## Sdcbp Syntenin-1 in Rattus norvegicus

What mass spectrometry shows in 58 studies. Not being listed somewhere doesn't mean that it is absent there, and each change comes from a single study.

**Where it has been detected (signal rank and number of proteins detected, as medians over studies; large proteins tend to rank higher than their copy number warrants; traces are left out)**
* bronchoalveolar lavage fluid: no. 310 of 1100 (1 study)
* INS-1 cells: no. 1000 of 5000 (1 study)
* glomerulus: no. 1200 of 6200 (1 study)
* cultured neuronal cells: no. 1200 of 6300 (1 study)
* urine: no. 880 of 1900 (1 study)
* INS-1E cells: no. 2000 of 10000 (1 study)
* R28 cells: no. 1400 of 4200 (1 study)
* primitive heart tube: no. 1900 of 7100 (1 study)
* bone marrow mesenchymal stromal cells: no. 2000 of 7300 (1 study)
* left ventricle: no. 1800 of 5400 (1 study)
* hippocampus: no. 2000 of 6400 (4 studies, 1400 to 3800)
* kidney tubules: no. 2000 of 5900 (1 study)
* frontal cortex: no. 2000 of 5800 (2 studies, 1100 to 2900)
* submandibular gland: no. 1800 of 4700 (1 study)
* cortical neurons: no. 1800 of 4700 (1 study)
* spleen: no. 1400 of 2600 (1 study)
* lung: no. 1900 of 5100 (3 studies, 1400 to 2700)
* trigeminal ganglion: no. 2000 of 4800 (1 study)
* astrocytes: no. 1700 of 3700 (1 study)
* heart ventricle: no. 1300 of 2100 (1 study)
* right ventricle: no. 2100 of 5300 (1 study)
* heart primordium: no. 2500 of 7200 (1 study)
* prostate: no. 1900 of 3900 (1 study)
* heart left ventricle: no. 1700 of 3300 (3 studies, 1400 to 2500)
* PC12 cells: no. 1700 of 2900 (2 studies, 1200 to 2200)
* cardiac fibroblasts: no. 1700 of 2800 (1 study)
* spinal cord: no. 2400 of 5500 (4 studies, 1900 to 3000)
* cerebellar white matter: no. 2300 of 4900 (1 study)
* cerebral cortex: no. 2100 of 3900 (1 study)
* cardiomyocytes: no. 2100 of 4000 (3 studies, 1500 to 2400)
* right atrium: no. 2600 of 5700 (1 study)
* kidney: no. 2800 of 6200 (4 studies, 1500 to 3600)
* left atrium: no. 2700 of 5600 (1 study)
* testis: no. 2400 of 4200 (2 studies, 1900 to 2900)
* neocortex: no. 2200 of 3300 (1 study)
* cerebellum molecular layer: no. 2700 of 5100 (1 study)
* atrial cardiomyocytes: no. 2600 of 4400 (1 study)
* heart: no. 2600 of 4400 (7 studies, 1000 to 3400)
* brain: no. 2400 of 3600 (4 studies, 1200 to 2900)
* thymus: no. 2500 of 3800 (1 study)
* lateral septum: no. 2500 of 3800 (1 study)
* NR8383 cells: no. 3200 of 6000 (1 study)
* medial amygdala: no. 3100 of 4500 (1 study)

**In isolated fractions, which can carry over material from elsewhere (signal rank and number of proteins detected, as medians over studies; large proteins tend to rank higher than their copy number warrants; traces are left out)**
* C6 cells, extracellular vesicles: no. 5 of 140 (1 study)
* C6 cells, culture medium: no. 180 of 630 (1 study)
* cultured neuronal cells, culture medium: no. 520 of 2900 (1 study)
* INS-1E cells, nucleus: no. 1500 of 9300 (1 study)
* INS-1E cells, cytoplasm: no. 1500 of 6800 (1 study)

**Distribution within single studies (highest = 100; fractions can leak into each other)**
* left ventricle 100, right ventricle 78, right atrium 46, left atrium 45
* fractions of INS-1E cells: nucleus 100, cytoplasm 99, whole 61, membranes 30

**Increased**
* VAMP7 knockout vs wild type, in secreted proteins in the culture medium of rat PC12 cells: 2.7-fold (n=3)
* 3D spheroid culture vs 2D monolayer culture, in primary cells from DMBA-induced mammary tumours of female Wistar rats, expanded in culture: 3.5-fold (n=5)

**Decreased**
* thapsigargin 200 nM (16 h) vs untreated, in rat INS-1E insulinoma cells: 1.4-fold (n=2)
* thapsigargin 200 nM (24 h) vs untreated, in rat INS-1E insulinoma cells: 1.3-fold (n=2)

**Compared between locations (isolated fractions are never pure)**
* membrane fraction vs total lysate, in Rattus norvegicus INS-1E cells: 2.4-fold lower (n=3)
* nucleus vs total lysate, in Rattus norvegicus INS-1E cells: 1.6-fold higher (n=3)
* tubules vs glomeruli, after ex vivo perifusion, in Rattus norvegicus: 2.2-fold lower (n=3)
* left atrium vs left ventricle, in heart tissue of rats: 2.2-fold lower (n=3)
* liver vs brain, in Rattus norvegicus: 13-fold lower (n=8, technical repeats)
* skeletal muscle vs heart, in Rattus norvegicus: quantified only in heart (n=8, technical repeats)